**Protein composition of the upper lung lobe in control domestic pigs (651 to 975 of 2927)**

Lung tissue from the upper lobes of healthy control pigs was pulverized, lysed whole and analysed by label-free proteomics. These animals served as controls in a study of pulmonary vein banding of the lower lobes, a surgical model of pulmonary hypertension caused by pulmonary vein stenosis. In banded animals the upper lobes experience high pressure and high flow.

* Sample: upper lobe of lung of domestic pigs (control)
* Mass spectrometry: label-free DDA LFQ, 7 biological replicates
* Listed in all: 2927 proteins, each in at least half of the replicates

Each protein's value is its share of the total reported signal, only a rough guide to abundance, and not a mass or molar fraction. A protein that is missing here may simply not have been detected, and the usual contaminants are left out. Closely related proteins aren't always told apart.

| rank | symbol | protein | abundance (ppm) |
| --- | --- | --- | --- |
| 651 | LOC110255331 | acyl-coenzyme A thioesterase 1-like | 150 |
| 652 | PSMD11 | 26S proteasome non-ATPase regulatory subunit 11 | 150 |
| 653 | PAK2 | serine/threonine-protein kinase PAK 2 | 150 |
| 654 | HCLS1 | hematopoietic lineage cell-specific protein | 150 |
| 655 | PEPD | xaa-Pro dipeptidase | 140 |
| 656 | LXN | latexin | 140 |
| 657 | HSPB6 | heat shock protein beta-6 | 140 |
| 658 | ACSL6 | long-chain-fatty-acid--CoA ligase 6 isoform X4 | 140 |
| 659 | VTN | Vitronectin | 140 |
| 660 | RPS16 | Small ribosomal subunit protein uS9 | 140 |
| 661 | GPD2 | glycerol-3-phosphate dehydrogenase, mitochondrial isoform X3 | 140 |
| 662 | PHB2 | prohibitin-2 | 140 |
| 663 | PDLIM5 | PDZ and LIM domain protein 5 isoform X8 | 140 |
| 664 | RPS21 | Small ribosomal subunit protein eS21 | 140 |
| 665 | SFTPB | pulmonary surfactant-associated protein B isoform X1 | 140 |
| 666 | PSMD1 | 26S proteasome non-ATPase regulatory subunit 1 | 140 |
| 667 | RBBP4 | histone-binding protein RBBP4 | 140 |
| 668 | IPO5 | importin-5 | 140 |
| 669 | CRYZ | quinone oxidoreductase | 140 |
| 670 | TPT1 | Translationally-controlled tumor protein | 140 |
| 671 | SH3BGRL | SH3 domain-binding glutamic acid-rich-like protein isoform X2 | 140 |
| 672 | SYNCRIP | heterogeneous nuclear ribonucleoprotein Q isoform X3 | 140 |
| 673 | PRKCSH | glucosidase 2 subunit beta isoform X1 | 140 |
| 674 | LOC100625088 | 182 kDa tankyrase-1-binding protein | 140 |
| 675 | MRC2 | C-type mannose receptor 2 | 140 |
| 676 | PRDX3 | thioredoxin-dependent peroxide reductase, mitochondrial | 140 |
| 677 | TUBA1A | tubulin alpha-1A chain | 140 |
| 678 | NACA | nascent polypeptide-associated complex subunit alpha isoform X2 | 140 |
| 679 | USO1 | general vesicular transport factor p115 | 140 |
| 680 | HMGB2 | High mobility group protein B2 | 140 |
| 681 | SRSF7 | serine/arginine-rich splicing factor 7 isoform X6 | 140 |
| 682 | MAPK1 | mitogen-activated protein kinase 1 | 140 |
| 683 | ERP29 | endoplasmic reticulum resident protein 29 | 140 |
| 684 | NIBAN1 | protein Niban | 140 |
| 685 | PSMC3 | 26S protease regulatory subunit 6A isoform X2 | 140 |
| 686 | SF3B1 | splicing factor 3B subunit 1 isoform X1 | 140 |
| 687 | SLA-DQB1 | SLA class II histocompatibility antigen, DQ haplotype C beta chain | 140 |
| 688 | DCXR | L-xylulose reductase | 140 |
| 689 | CDH5 | Cadherin-5 | 140 |
| 690 | RANBP1 | ran-specific GTPase-activating protein | 140 |
| 691 | ESD | S-formylglutathione hydrolase | 140 |
| 692 | XPO5 | exportin-5 | 140 |
| 693 | DECR1 | 2,4-dienoyl-CoA reductase, mitochondrial | 140 |
| 694 | EIF4A3 | Eukaryotic initiation factor 4A-III | 140 |
| 695 | TWF2 | twinfilin-2 | 130 |
| 696 | HSPA12B | heat shock 70 kDa protein 12B isoform X2 | 130 |
| 697 | RAB5C | ras-related protein Rab-5C | 130 |
| 698 | RAB2A | ras-related protein Rab-2A | 130 |
| 699 | PRKACB | cAMP-dependent protein kinase catalytic subunit beta isoform X9 | 130 |
| 700 | LOC100513346 | coronin-7 isoform X6 | 130 |
| 701 | SUB1 | activated RNA polymerase II transcriptional coactivator p15 | 130 |
| 702 | ATP5F1C | ATP synthase subunit gamma, mitochondrial isoform X1 | 130 |
| 703 | PSMB4 | proteasome subunit beta type-4 | 130 |
| 704 | TNPO1 | transportin-1 isoform X2 | 130 |
| 705 | SERPING1 | plasma protease C1 inhibitor isoform X1 | 130 |
| 706 | QDPR | Dihydropteridine reductase | 130 |
| 707 | SERPINF2 | alpha-2-antiplasmin | 130 |
| 708 | CAMK2D | Calcium/calmodulin-dependent protein kinase type II subunit delta | 130 |
| 709 | AP1B1 | AP-1 complex subunit beta-1 isoform X3 | 130 |
| 710 | PGLS | 6-phosphogluconolactonase isoform X1 | 130 |
| 711 | PAFAH1B1 | Platelet-activating factor acetylhydrolase IB subunit alpha | 130 |
| 712 | ERP44 | endoplasmic reticulum resident protein 44 precursor | 130 |
| 713 | ACAT1 | acetyl-CoA acetyltransferase, mitochondrial isoform X1 | 130 |
| 714 | EFEMP1 | EGF-containing fibulin-like extracellular matrix protein 1 precursor | 130 |
| 715 | SLC34A2 | sodium-dependent phosphate transport protein 2B isoform X1 | 130 |
| 716 | GRB2 | growth factor receptor-bound protein 2 | 130 |
| 717 | HNRNPH3 | heterogeneous nuclear ribonucleoprotein H3 isoform X1 | 130 |
| 718 | PSMC4 | 26S protease regulatory subunit 6B | 130 |
| 719 | MAPK3 | mitogen-activated protein kinase 3 | 130 |
| 720 | PDHB | pyruvate dehydrogenase E1 component subunit beta, mitochondrial | 130 |
| 721 | OXCT1 | Succinyl-CoA:3-ketoacid coenzyme A transferase 1, mitochondrial | 130 |
| 722 | MACROH2A1 | core histone macro-H2A.1 isoform X4 | 130 |
| 723 | ATP5PB | ATP synthase F(0) complex subunit B1, mitochondrial | 130 |
| 724 | HPRT1 | Hypoxanthine-guanine phosphoribosyltransferase | 130 |
| 725 | RTN4 | reticulon-4 isoform X3 | 130 |
| 726 | ATOX1 | copper transport protein ATOX1 | 130 |
| 727 | MCAM | cell surface glycoprotein MUC18 isoform X3 | 130 |
| 728 | RPS3A | 40S ribosomal protein S3a | 130 |
| 729 | GSR | glutathione reductase, mitochondrial | 130 |
| 730 | PRPS2 | ribose-phosphate pyrophosphokinase 2 | 130 |
| 731 | APOC3 | Apolipoprotein C-III | 120 |
| 732 | NAPRT | nicotinate phosphoribosyltransferase isoform X1 | 120 |
| 733 | MTAP | S-methyl-5-thioadenosine phosphorylase | 120 |
| 734 | PTPRC | receptor-type tyrosine-protein phosphatase C | 120 |
| 735 | WARS1 | tryptophan--tRNA ligase, cytoplasmic | 120 |
| 736 | OSTF1 | Osteoclast-stimulating factor 1 | 120 |
| 737 | FUBP1 | far upstream element-binding protein 1 isoform X16 | 120 |
| 738 | ADIPOQ | adiponectin precursor | 120 |
| 739 | PRXL2A | redox-regulatory protein FAM213A isoform X3 | 120 |
| 740 | ENO3 | Beta-enolase | 120 |
| 741 | MT-CO2 | Cytochrome c oxidase subunit 2 | 120 |
| 742 | CSRP2 | cysteine and glycine-rich protein 2 isoform X2 | 120 |
| 743 | ATP2B4 | plasma membrane calcium-transporting ATPase 4 isoform X2 | 120 |
| 744 | RPS15A | 40S ribosomal protein S15a isoform X1 | 120 |
| 745 | RARS1 | arginine--tRNA ligase, cytoplasmic | 120 |
| 746 | PPP1R12A | protein phosphatase 1 regulatory subunit 12A | 120 |
| 747 | SUN2 | SUN domain-containing protein 2 isoform X1 | 120 |
| 748 | DPT | dermatopontin | 120 |
| 749 | PSMD13 | 26S proteasome non-ATPase regulatory subunit 13 | 120 |
| 750 | PLOD3 | procollagen-lysine,2-oxoglutarate 5-dioxygenase 3 isoform X2 | 120 |
| 751 | AGT | angiotensinogen | 120 |
| 752 | RUVBL1 | ruvB-like 1 isoform X1 | 120 |
| 753 | FLOT1 | Flotillin-1 | 120 |
| 754 | RBM14 | RNA-binding protein 14 | 120 |
| 755 | PLIN3 | Perilipin-3 | 120 |
| 756 | COX4I1 | cytochrome c oxidase subunit 4 isoform 1, mitochondrial | 120 |
| 757 | DDOST | Dolichyl-diphosphooligosaccharide--protein glycosyltransferase 48 kDa subunit | 120 |
| 758 | CLTA | clathrin light chain A isoform X4 | 120 |
| 759 | CD47 | Leukocyte surface antigen CD47 | 120 |
| 760 | FMO2 | dimethylaniline monooxygenase 2 isoform X1 | 120 |
| 761 | RPL9 | 60S ribosomal protein L9 isoform X1 | 120 |
| 762 | GBE1 | 1,4-alpha-glucan-branching enzyme | 120 |
| 763 | RPL10A | 60S ribosomal protein L10a isoform X1 | 120 |
| 764 | RPL22 | Large ribosomal subunit protein eL22 | 120 |
| 765 | ATL3 | atlastin-3 isoform X2 | 120 |
| 766 | YBX1 | nuclease-sensitive element-binding protein 1 | 120 |
| 767 | PRMT1 | protein arginine N-methyltransferase 1 isoform X2 | 120 |
| 768 | RETN | resistin precursor | 120 |
| 769 | RAD23B | UV excision repair protein RAD23 homolog B | 110 |
| 770 | EIF2S1 | Eukaryotic translation initiation factor 2 subunit 1 | 110 |
| 771 | HNRNPA0 | heterogeneous nuclear ribonucleoprotein A0 | 110 |
| 772 | SUCLG1 | Succinate--CoA ligase [ADP/GDP-forming] subunit alpha, mitochondrial | 110 |
| 773 | ETFB | Electron transfer flavoprotein subunit beta | 110 |
| 774 | SPTA1 | spectrin alpha chain, erythrocytic 1 | 110 |
| 775 | PSMD3 | 26S proteasome non-ATPase regulatory subunit 3 | 110 |
| 776 | QARS1 | glutamine--tRNA ligase | 110 |
| 777 | SF3A1 | splicing factor 3A subunit 1 | 110 |
| 778 | UGP2 | UTP--glucose-1-phosphate uridylyltransferase isoform X1 | 110 |
| 779 | FDPS | farnesyl pyrophosphate synthase isoform X4 | 110 |
| 780 | TXNL1 | thioredoxin-like protein 1 | 110 |
| 781 | IDH3A | Isocitrate dehydrogenase [NAD] subunit alpha, mitochondrial | 110 |
| 782 | PRTN3 | myeloblastin | 110 |
| 783 | SOD3 | extracellular superoxide dismutase isoform X1 | 110 |
| 784 | BANF1 | barrier-to-autointegration factor | 110 |
| 785 | RPS4X | 40S ribosomal protein S4, X isoform | 110 |
| 786 | PICALM | phosphatidylinositol-binding clathrin assembly protein isoform X22 | 110 |
| 787 | HK3 | hexokinase-3 isoform X1 | 110 |
| 788 | GNAS | guanine nucleotide-binding protein G(s) subunit alpha isoform X1 | 110 |
| 789 | NAP1L1 | nucleosome assembly protein 1-like 1 isoform X1 | 110 |
| 790 | CTSC | dipeptidyl peptidase 1 isoform X1 | 110 |
| 791 | PSMC6 | 26S protease regulatory subunit 10B | 110 |
| 792 | ATP5F1D | ATP synthase subunit delta, mitochondrial | 110 |
| 793 | CD74 | CD74 antigen | 110 |
| 794 | EPPK1 | epiplakin | 110 |
| 795 | GFPT1 | glutamine--fructose-6-phosphate aminotransferase 1 isoform X1 | 110 |
| 796 | PCMT1 | Protein-L-isoaspartate(D-aspartate) O-methyltransferase | 110 |
| 797 | HIBADH | 3-hydroxyisobutyrate dehydrogenase, mitochondrial | 110 |
| 798 | AMBP | protein AMBP precursor | 110 |
| 799 | SRSF2 | Serine/arginine-rich splicing factor 2 | 110 |
| 800 | ACAT2 | acetyl-CoA acetyltransferase, cytosolic | 110 |
| 801 | CTSS | cathepsin S | 110 |
| 802 | SERPIND1 | heparin cofactor 2 | 110 |
| 803 | PRPF19 | pre-mRNA-processing factor 19 | 110 |
| 804 | PXN | paxillin isoform X7 | 110 |
| 805 | PPP1CB | Serine/threonine-protein phosphatase PP1-beta catalytic subunit | 110 |
| 806 | MPRIP | myosin phosphatase Rho-interacting protein isoform X7 | 110 |
| 807 | VAMP3 | vesicle-associated membrane protein 3 | 110 |
| 808 | YARS1 | tyrosine--tRNA ligase, cytoplasmic isoform X1 | 110 |
| 809 | AK1 | Adenylate kinase isoenzyme 1 | 110 |
| 810 | ALDH3A2 | fatty aldehyde dehydrogenase isoform X1 | 110 |
| 811 | RPS19 | 40S ribosomal protein S19 isoform X2 | 110 |
| 812 | CYRIB | protein FAM49B | 110 |
| 813 | KARS1 | lysine--tRNA ligase isoform X2 | 110 |
| 814 | PSMC2 | 26S protease regulatory subunit 7 | 110 |
| 815 | U2AF2 | splicing factor U2AF 65 kDa subunit | 110 |
| 816 | ALDH4A1 | delta-1-pyrroline-5-carboxylate dehydrogenase, mitochondrial | 110 |
| 817 | AK3 | GTP:AMP phosphotransferase AK3, mitochondrial isoform X1 | 110 |
| 818 | LOC110260088 | eukaryotic translation initiation factor 3 subunit C | 110 |
| 819 | EFTUD2 | 116 kDa U5 small nuclear ribonucleoprotein component | 110 |
| 820 | DHX15 | pre-mRNA-splicing factor ATP-dependent RNA helicase DHX15 | 110 |
| 821 | RPS17 | Small ribosomal subunit protein eS17 | 100 |
| 822 | CYC1 | cytochrome c1, heme protein, mitochondrial | 100 |
| 823 | VPS29 | vacuolar protein sorting-associated protein 29 isoform X2 | 100 |
| 824 | PITPNB | phosphatidylinositol transfer protein beta isoform isoform X1 | 100 |
| 825 | H1-10 | histone H1x | 100 |
| 826 | PTGES3 | prostaglandin E synthase 3 isoform X2 | 100 |
| 827 | ENAH | protein enabled homolog isoform X20 | 100 |
| 828 | ERH | enhancer of rudimentary homolog | 100 |
| 829 | PSMA2 | proteasome subunit alpha type-2 | 100 |
| 830 | FLOT2 | flotillin-2 isoform X1 | 100 |
| 831 | CD5L | CD5 antigen-like isoform X1 | 100 |
| 832 | ROCK2 | Rho-associated protein kinase 2 | 100 |
| 833 | TNS3 | tensin-3 isoform X1 | 100 |
| 834 | EIF4G1 | eukaryotic translation initiation factor 4 gamma 1 isoform X17 | 100 |
| 835 | NNT | NAD(P) transhydrogenase, mitochondrial isoform X1 | 100 |
| 836 | COL6A5 | collagen alpha-5(VI) chain isoform X2 | 100 |
| 837 | SPARC | SPARC | 100 |
| 838 | TMED10 | transmembrane emp24 domain-containing protein 10 | 100 |
| 839 | APMAP | adipocyte plasma membrane-associated protein | 100 |
| 840 | SMTN | smoothelin | 100 |
| 841 | SORBS3 | vinexin | 100 |
| 842 | UGDH | UDP-glucose 6-dehydrogenase | 100 |
| 843 | CPNE3 | copine-3 isoform X4 | 100 |
| 844 | CBX3 | chromobox protein homolog 3 isoform X2 | 100 |
| 845 | UBE2V1 | ubiquitin-conjugating enzyme E2 variant 1 | 100 |
| 846 | CMPK1 | UMP-CMP kinase | 100 |
| 847 | PREP | Prolyl endopeptidase | 99 |
| 848 | RBMX | RNA-binding motif protein, X chromosome isoform X1 | 99 |
| 849 | HSD17B12 | very-long-chain 3-oxoacyl-CoA reductase isoform X1 | 99 |
| 850 | AARS1 | alanine--tRNA ligase, cytoplasmic | 99 |
| 851 | RPL5 | 60S ribosomal protein L5 | 99 |
| 852 | SCARB2 | lysosome membrane protein 2 precursor | 99 |
| 853 | EML2 | echinoderm microtubule-associated protein-like 2 isoform X4 | 98 |
| 854 | RPL30 | 60S ribosomal protein L30 isoform X1 | 98 |
| 855 | DLAT | dihydrolipoyllysine-residue acetyltransferase component of pyruvate dehydrogenase complex, mitochondrial precursor | 98 |
| 856 | ADD3 | gamma-adducin isoform X2 | 98 |
| 857 | NQO2 | ribosyldihydronicotinamide dehydrogenase isoform X1 | 98 |
| 858 | ALDH1L2 | mitochondrial 10-formyltetrahydrofolate dehydrogenase | 97 |
| 859 | ELOB | elongin-B | 97 |
| 860 | SNRPN | small nuclear ribonucleoprotein-associated protein N isoform X1 | 97 |
| 861 | ETHE1 | persulfide dioxygenase ETHE1, mitochondrial | 97 |
| 862 | ACSL1 | long-chain-fatty-acid--CoA ligase 1 isoform X1 | 97 |
| 863 | RPS28 | Small ribosomal subunit protein eS28 | 97 |
| 864 | COX6B | cytochrome c oxidase subunit 6B1 isoform X1 | 97 |
| 865 | EVPL | envoplakin | 97 |
| 866 | CCAR2 | cell cycle and apoptosis regulator protein 2 | 96 |
| 867 | SULT1A3 | sulfotransferase 1A3 | 96 |
| 868 | SEPTIN8 | septin-8 isoform X7 | 96 |
| 869 | ATP6V1B2 | V-type proton ATPase subunit B, brain isoform | 96 |
| 870 | PCYOX1 | prenylcysteine oxidase 1 | 96 |
| 871 | NAGK | N-acetyl-D-glucosamine kinase isoform X1 | 96 |
| 872 | LONP1 | lon protease homolog, mitochondrial | 95 |
| 873 | TFG | protein TFG isoform X4 | 95 |
| 874 | MARCKS | myristoylated alanine-rich C-kinase substrate | 95 |
| 875 | ATP5MG | ATP synthase subunit g, mitochondrial | 95 |
| 876 | COL1A2 | collagen alpha-2(I) chain precursor | 95 |
| 877 | NAP1L4 | nucleosome assembly protein 1-like 4 isoform X2 | 95 |
| 878 | SEC13 | protein SEC13 homolog | 95 |
| 879 | LOC110258822 | uncharacterized protein LOC110258822 | 95 |
| 880 | CACYBP | calcyclin-binding protein isoform X1 | 95 |
| 881 | PDE5A | cGMP-specific 3,5-cyclic phosphodiesterase isoform X4 | 95 |
| 882 | KHDRBS1 | KH domain-containing, RNA-binding, signal transduction-associated protein 1 | 95 |
| 883 | PSMB3 | proteasome subunit beta type-3 | 94 |
| 884 | PDLIM2 | PDZ and LIM domain protein 2 | 94 |
| 885 | PPID | peptidyl-prolyl cis-trans isomerase D | 93 |
| 886 | PSMC1 | 26S protease regulatory subunit 4 | 93 |
| 887 | TES | Testin | 93 |
| 888 | SNX1 | sorting nexin-1 | 93 |
| 889 | ACSF2 | acyl-CoA synthetase family member 2, mitochondrial isoform X1 | 93 |
| 890 | ASAH1 | acid ceramidase | 93 |
| 891 | LOC110262272 | 40S ribosomal protein S27-like | 93 |
| 892 | HEXA | beta-hexosaminidase subunit alpha precursor | 93 |
| 893 | RPS5 | 40S ribosomal protein S5 | 93 |
| 894 | DYNC1I2 | cytoplasmic dynein 1 intermediate chain 2 | 92 |
| 895 | ANP32B | acidic leucine-rich nuclear phosphoprotein 32 family member B | 92 |
| 896 | CFL2 | Cofilin-2 | 92 |
| 897 | SRRT | serrate RNA effector molecule homolog | 92 |
| 898 | PNP | purine nucleoside phosphorylase isoform X3 | 91 |
| 899 | PSMC5 | 26S proteasome regulatory subunit 8 | 91 |
| 900 | MAT2A | S-adenosylmethionine synthase | 91 |
| 901 | TPR | nucleoprotein TPR isoform X1 | 91 |
| 902 | PDHA1 | pyruvate dehydrogenase E1 component subunit alpha, somatic form, mitochondrial | 91 |
| 903 | AP2M1 | AP-2 complex subunit mu isoform X1 | 91 |
| 904 | ACSL5 | long-chain-fatty-acid--CoA ligase 5 | 91 |
| 905 | COX5B | Cytochrome c oxidase subunit 5B, mitochondrial | 91 |
| 906 | COPS4 | COP9 signalosome complex subunit 4 | 90 |
| 907 | FARSB | phenylalanine--tRNA ligase beta subunit isoform X1 | 90 |
| 908 | SNX6 | sorting nexin-6 | 90 |
| 909 | APOA4 | Apolipoprotein A-IV | 90 |
| 910 | LMAN2 | vesicular integral-membrane protein VIP36 isoform X1 | 90 |
| 911 | LOC100622246 | carbonyl reductase 1 | 90 |
| 912 | TINAGL1 | tubulointerstitial nephritis antigen-like isoform X1 | 90 |
| 913 | LOC110258364 | cysteine-rich protein 1 | 89 |
| 914 | RBP1 | retinol-binding protein 1 | 89 |
| 915 | GALK1 | galactokinase | 89 |
| 916 | BASP1 | brain acid soluble protein 1 | 89 |
| 917 | COPE | coatomer subunit epsilon | 88 |
| 918 | SERPINB10 | serpin B10 | 88 |
| 919 | RPS14 | 40S ribosomal protein S14 | 88 |
| 920 | FCN2 | Ficolin-2 | 88 |
| 921 | OTUB1 | ubiquitin thioesterase OTUB1 | 88 |
| 922 | RCN2 | reticulocalbin-2 isoform X2 | 87 |
| 923 | PDXK | Pyridoxal kinase | 87 |
| 924 | IFI30 | Gamma-interferon-inducible-lysosomal thiol reductase | 87 |
| 925 | NAPA | alpha-soluble NSF attachment protein | 87 |
| 926 | STK24 | serine/threonine-protein kinase 24 isoform X1 | 87 |
| 927 | APRT | adenine phosphoribosyltransferase isoform X4 | 87 |
| 928 | LRRFIP1 | leucine-rich repeat flightless-interacting protein 1 isoform X31 | 87 |
| 929 | CD44 | CD44 antigen isoform X9 | 87 |
| 930 | TAPBP | tapasin | 86 |
| 931 | RPS8 | 40S ribosomal protein S8 | 86 |
| 932 | TPD52 | tumor protein D52 | 86 |
| 933 | POR | NADPH--cytochrome P450 reductase | 86 |
| 934 | EIF6 | eukaryotic translation initiation factor 6 isoform X1 | 86 |
| 935 | SH3GL1 | endophilin-A2 isoform X2 | 86 |
| 936 | CD163 | scavenger receptor cysteine-rich type 1 protein M130 isoform X1 | 86 |
| 937 | NUDC | nuclear migration protein nudC | 85 |
| 938 | PSMB8 | proteasome subunit beta type-8 | 85 |
| 939 | RPS18 | Small ribosomal subunit protein uS13 | 85 |
| 940 | OAT | ornithine aminotransferase, mitochondrial | 85 |
| 941 | GARS1 | glycine--tRNA ligase | 85 |
| 942 | HMOX1 | Heme oxygenase 1 | 85 |
| 943 | API5 | apoptosis inhibitor 5 isoform X2 | 85 |
| 944 | SF3B2 | splicing factor 3B subunit 2 isoform X5 | 85 |
| 945 | NARS1 | asparagine--tRNA ligase, cytoplasmic isoform X2 | 85 |
| 946 | PGM3 | Phosphoacetylglucosamine mutase | 85 |
| 947 | UPF1 | regulator of nonsense transcripts 1 isoform X4 | 85 |
| 948 | REEP5 | receptor expression-enhancing protein 5 | 84 |
| 949 | VPS4B | vacuolar protein sorting-associated protein 4B | 84 |
| 950 | SORBS2 | sorbin and SH3 domain-containing protein 2 isoform X6 | 84 |
| 951 | RPS9 | 40S ribosomal protein S9 | 84 |
| 952 | BDH2 | 3-hydroxybutyrate dehydrogenase type 2 | 84 |
| 953 | SMC3 | structural maintenance of chromosomes protein 3 | 84 |
| 954 | SLA-2 | MHC class I antigen 2 precursor | 84 |
| 955 | DLST | Dihydrolipoyllysine-residue succinyltransferase component of 2-oxoglutarate dehydrogenase complex, mitochondrial | 84 |
| 956 | RALA | ras-related protein Ral-A isoform X1 | 84 |
| 957 | PSMD5 | 26S proteasome non-ATPase regulatory subunit 5 | 84 |
| 958 | PLCD1 | 1-phosphatidylinositol 4,5-bisphosphate phosphodiesterase delta-1 | 83 |
| 959 | AKR7A2 | aflatoxin B1 aldehyde reductase member 2 | 83 |
| 960 | DEK | protein DEK | 83 |
| 961 | APEX1 | DNA-(apurinic or apyrimidinic site) lyase isoform X1 | 83 |
| 962 | TUBB2B | tubulin beta-2B chain | 83 |
| 963 | LSP1 | lymphocyte-specific protein 1 isoform X3 | 83 |
| 964 | EIF3I | eukaryotic translation initiation factor 3 subunit I | 83 |
| 965 | NDUFS1 | NADH-ubiquinone oxidoreductase 75 kDa subunit, mitochondrial | 83 |
| 966 | MX1 | Interferon-induced GTP-binding protein Mx1 | 83 |
| 967 | CLEC3B | tetranectin | 83 |
| 968 | EEA1 | early endosome antigen 1 | 82 |
| 969 | ITGA3 | integrin alpha-3 | 82 |
| 970 | RCN1 | reticulocalbin-1 | 82 |
| 971 | DYNC1LI2 | cytoplasmic dynein 1 light intermediate chain 2 | 82 |
| 972 | CRK | adapter molecule crk isoform X1 | 82 |
| 973 | ARPC1A | actin-related protein 2/3 complex subunit 1A isoform X1 | 82 |
| 974 | EIF3L | eukaryotic translation initiation factor 3 subunit L isoform X1 | 82 |
| 975 | TARS1 | threonine--tRNA ligase, cytoplasmic | 81 |